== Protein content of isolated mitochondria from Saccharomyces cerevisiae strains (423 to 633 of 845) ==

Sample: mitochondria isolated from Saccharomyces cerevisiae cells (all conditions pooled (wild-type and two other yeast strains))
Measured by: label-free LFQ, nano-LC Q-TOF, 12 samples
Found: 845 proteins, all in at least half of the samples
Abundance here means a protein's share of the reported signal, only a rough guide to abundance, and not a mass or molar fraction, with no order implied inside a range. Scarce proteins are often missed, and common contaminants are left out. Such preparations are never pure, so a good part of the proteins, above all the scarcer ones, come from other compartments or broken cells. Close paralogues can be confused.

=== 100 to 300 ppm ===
AIM19 [known location: mitochondrion]
AIM32
AIM39 [known location: mitochondrion]
ATM1 [known location: mitochondrion]
ATO3 [known location: cell membrane]
BI4/COB/BI2/… [known location: mitochondrion]
COX16 [known location: mitochondrion]
COX19 [known location: cytoplasm and mitochondrion]
CRC1 [known location: mitochondrion]
DPL1 [known location: endoplasmic reticulum]
FAA4 [known location: lipid droplet]
FMP16 [known location: mitochondrion]
FPR2 [known location: endoplasmic reticulum]
FZO1 [known location: mitochondrion]
GEP7 [known location: mitochondrion]
GLO4 [known location: mitochondrion]
HMG1 [known location: endoplasmic reticulum and nucleus]
IBA57 [known location: mitochondrion]
IML2 [known location: cytoplasm and nucleus]
ISA2 [known location: mitochondrion]
ISM1 [known location: mitochondrion]
JAC1 [known location: mitochondrion]
MDH2 [known location: cytoplasm]
MGR3 [known location: mitochondrion]
MRPL31 [known location: mitochondrion]
MRPL44 [known location: mitochondrion]
MRPS12 [known location: mitochondrion]
MSW1 [known location: mitochondrion]
MTF2 [known location: mitochondrion]
MZM1 [known location: mitochondrion]
NCP1 [known location: endoplasmic reticulum and mitochondrion]
OCT1 [known location: mitochondrion]
ODC2 [known location: mitochondrion]
PKP1 [known location: mitochondrion]
PKP2 [known location: mitochondrion]
PMT1 [known location: endoplasmic reticulum]
PMT2 [known location: endoplasmic reticulum]
PTC6 [known location: mitochondrion]
PTH2 [known location: cytoplasm]
PUT1 [known location: mitochondrion]
RHO3 [known location: cell membrane]
RIF1 [known location: nucleus and chromosome]
RSM19 [known location: mitochondrion]
RSM22 [known location: mitochondrion]
SHY1 [known location: mitochondrion]
SSB1 [known location: cytoplasm]
UGO1 [known location: mitochondrion]
YCP4 [known location: cytoplasm and membrane raft]
YGR266W
YNR040W

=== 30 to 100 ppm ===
ACT1 [known location: cytoplasm and cytoskeleton]
ADH1 [known location: cytoplasm]
ADK1 [known location: cytoplasm and cytosol]
AEP1 [known location: mitochondrion]
AEP2 [known location: mitochondrion]
AGC1 [known location: mitochondrion]
AIM11 [known location: membrane]
AIM23 [known location: mitochondrion]
AIM25 [known location: mitochondrion]
AIM46 [known location: mitochondrion]
ANT1 [known location: peroxisome]
ATG33 [known location: mitochondrion]
ATG44 [known location: mitochondrion and vacuole]
ATO2 [known location: cell membrane]
ATP25 [known location: mitochondrion]
BIO2 [known location: mitochondrion]
BOL3 [known location: mitochondrion]
CBR1 [known location: mitochondrion]
CBS2 [known location: mitochondrion]
CCS1 [known location: cytoplasm and mitochondrion]
CEM1 [known location: mitochondrion]
CIT2 [known location: cytoplasm and peroxisome]
CMC4 [known location: mitochondrion]
COA4 [known location: mitochondrion]
COQ11 [known location: mitochondrion]
COQ3 [known location: mitochondrion]
COX23 [known location: cytoplasm and mitochondrion]
CWH41 [known location: endoplasmic reticulum]
CYB5 [known location: endoplasmic reticulum and microsome membrane]
CYT2 [known location: mitochondrion]
DCI1 [known location: peroxisome]
DCK1 [known location: cytoplasm and mitochondrion]
DSS1 [known location: mitochondrion]
ECM4 [known location: cytoplasm]
ELO3 [known location: endoplasmic reticulum]
EMC1 [known location: endoplasmic reticulum]
ERG2 [known location: endoplasmic reticulum]
ERG27 [known location: endoplasmic reticulum and lipid droplet]
ERG5 [known location: endoplasmic reticulum]
ERP1 [known location: endoplasmic reticulum]
ERV25 [known location: endoplasmic reticulum and Golgi]
ERV29 [known location: endoplasmic reticulum]
FMP30 [known location: mitochondrion]
FMP33 [known location: mitochondrion]
GEM1 [known location: mitochondrion]
GEP3 [known location: mitochondrion]
GEP4 [known location: mitochondrion]
GPD2 [known location: cytoplasm and mitochondrion]
GRS1 [known location: cytoplasm and mitochondrion]
GUF1 [known location: mitochondrion]
HEM1 [known location: mitochondrion]
HER2 [known location: mitochondrion]
HNT1
HNT2 [known location: cytoplasm and nucleus]
HXT5 [known location: membrane]
HYR1 [known location: cytoplasm and mitochondrion]
ICP55 [known location: nucleus and mitochondrion]
IFM1 [known location: mitochondrion]
IMP1 [known location: mitochondrion]
LCB1 [known location: cytoplasm and endoplasmic reticulum]
LIP2 [known location: mitochondrion]
LPX1 [known location: peroxisome]
MCP1 [known location: mitochondrion]
MCP2 [known location: mitochondrion]
MCT1 [known location: mitochondrion]
MDL1 [known location: mitochondrion]
MDM10 [known location: mitochondrion]
MHO1 [known location: cytoplasm and nucleus]
MIX23 [known location: mitochondrion]
MPC1 [known location: mitochondrion]
MRH4 [known location: mitochondrion]
MRM1 [known location: mitochondrion]
MRP17 [known location: mitochondrion]
MRP2 [known location: mitochondrion]
MRPL23 [known location: mitochondrion]
MRPL33 [known location: mitochondrion]
MRPL37 [known location: mitochondrion]
MRPL38 [known location: mitochondrion]
MRPL51 [known location: mitochondrion]
MRS1 [known location: mitochondrion]
MRX12 [known location: mitochondrion]
MRX3 [known location: mitochondrion]
MSC7 [known location: endoplasmic reticulum]
MSE1 [known location: mitochondrion]
MSK1 [known location: mitochondrion]
MSM1 [known location: mitochondrion]
NAT2 [known location: cytoplasm]
NGL1 [known location: mitochondrion]
NIF3 [known location: mitochondrion]
NIT3
OMA1 [known location: mitochondrion]
OST1 [known location: endoplasmic reticulum]
OXA1 [known location: mitochondrion]
PBI2 [known location: cytoplasm]
PET10 [known location: lipid droplet and membrane]
PET112 [known location: mitochondrion]
PET117 [known location: mitochondrion]
PET127 [known location: mitochondrion]
PET8 [known location: mitochondrion]
PEX3 [known location: peroxisome]
PHO88 [known location: endoplasmic reticulum and mitochondrion]
PMA2 [known location: cell membrane]
PMT4 [known location: endoplasmic reticulum]
PRD1 [known location: cytoplasm]
PXP1 [known location: cytoplasm and peroxisome]
QRI7 [known location: mitochondrion]
RCF2 [known location: mitochondrion]
REV3 [known location: mitochondrion and nucleus]
REX2 [known location: mitochondrion]
RPL40B/RPL40A/RPS31/… [known location: cytoplasm and nucleus]
RPM2 [known location: mitochondrion]
RSM18 [known location: mitochondrion]
RTN2 [known location: endoplasmic reticulum]
SAM35 [known location: mitochondrion]
SAM37 [known location: mitochondrion]
SCS2 [known location: endoplasmic reticulum and nucleus]
SDH6 [known location: mitochondrion]
SEC61 [known location: endoplasmic reticulum]
SEY1 [known location: endoplasmic reticulum]
SHE10 [known location: mitochondrion]
SHE9 [known location: mitochondrion]
SLM1 [known location: cell membrane]
SLM5 [known location: mitochondrion]
SSA1/SSA2 [known location: cytoplasm and secreted]
SSA4 [known location: cytoplasm]
STE24 [known location: endoplasmic reticulum]
STT3 [known location: endoplasmic reticulum]
TAM41 [known location: mitochondrion]
TAZ1 [known location: mitochondrion]
TCB1 [known location: cell membrane and endoplasmic reticulum]
TCB3 [known location: cell membrane and endoplasmic reticulum]
TCD1 [known location: mitochondrion]
TIM12 [known location: mitochondrion]
TIM22 [known location: mitochondrion]
TOH1 [known location: cell membrane]
TRR2 [known location: mitochondrion]
TSC10 [known location: endoplasmic reticulum]
TUM1 [known location: mitochondrion and cytoplasm]
VPH1 [known location: vacuole]
VPS54 [known location: Golgi and endosome membrane]
WBP1 [known location: endoplasmic reticulum]
YCK1 [known location: cell membrane and mitochondrion]
YDL157C [known location: mitochondrion]
YDR381C-A [known location: mitochondrion]
YET1 [known location: endoplasmic reticulum]
YIL077C [known location: mitochondrion]
YIM1 [known location: lipid droplet and mitochondrion]
YLF2 [known location: mitochondrion]
YMR074C
YNK1 [known location: cytoplasm and mitochondrion]
YNL208W [known location: mitochondrion]
YNL247W
YNR021W [known location: endoplasmic reticulum]
YNR034W-A [known location: cytoplasm]
YOP1 [known location: endoplasmic reticulum and Golgi]
YPL109C [known location: mitochondrion]
YPT1 [known location: endoplasmic reticulum and Golgi]
YPT31 [known location: Golgi]
YPT7 [known location: late endosome and vacuole]
YRO2 [known location: membrane]
YSC83 [known location: mitochondrion]